## Homo sapiens KHDC3L (KH domain-containing protein 3) [Q587J8]

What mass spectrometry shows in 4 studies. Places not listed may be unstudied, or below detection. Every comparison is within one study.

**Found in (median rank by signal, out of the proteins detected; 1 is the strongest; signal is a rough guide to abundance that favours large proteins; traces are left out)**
- germinal vesicle oocytes — no. 27 of 6000 (1 study)
- 2-cell embryo — no. 40 of 6100 (1 study)
- oocytes — no. 33 of 1900 (1 study)
- blastocyst — no. 180 of 5800 (1 study)
- trophectoderm-like cells — no. 2200 of 8600 (1 study)
- naive pluripotent stem cells — no. 1700 of 4300 (1 study)

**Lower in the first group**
- human naive pluripotent stem cells differentiated in 2D culture toward trophectoderm; 2% DMSO vs N2B27 medium without DMSO: 5.8×